XP_020931905.1 – 60S ribosomal protein L37a isoform X2, Sus scrofa

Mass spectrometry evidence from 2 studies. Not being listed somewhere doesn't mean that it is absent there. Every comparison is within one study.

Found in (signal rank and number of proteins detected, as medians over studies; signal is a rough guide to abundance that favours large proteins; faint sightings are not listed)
- skeletal muscle (thigh): no. 1000 of 1700 (1 study)
- skeletal muscle: no. 1100 of 2100 (1 study)
- skeletal muscle (upper arm): no. 990 of 1600 (1 study)
- heart: no. 1100 of 1700 (1 study)